Title: OsJ_01236 – Rab proteins geranylgeranyltransferase component, Oryza sativa

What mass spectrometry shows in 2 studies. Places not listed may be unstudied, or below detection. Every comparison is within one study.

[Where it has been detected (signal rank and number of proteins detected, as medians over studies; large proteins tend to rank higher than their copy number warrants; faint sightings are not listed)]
  seed | #2100 of 6000 (1 study)
  leaf | #4000 of 7700 (2 studies, 3000 to 4900)

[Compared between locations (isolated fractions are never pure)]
  Oryza sativa; seed vs leaf: 1.6x higher (n=3)